## Nucleoside phosphorylase domain-containing protein (LOC123069359) in Triticum aestivum

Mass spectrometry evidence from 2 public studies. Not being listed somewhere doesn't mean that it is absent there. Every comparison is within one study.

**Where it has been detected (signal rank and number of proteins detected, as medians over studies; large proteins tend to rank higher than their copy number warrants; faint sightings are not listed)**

• leaf; no. 290 of 4100 (1 study)
• root; no. 1700 of 6100 (1 study)

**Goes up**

• drought (20% PEG-6000, 8 days) vs control [leaves of hydroponically grown wheat seedlings (cultivar Leningradskaya 6)]: 2.2x (n=3)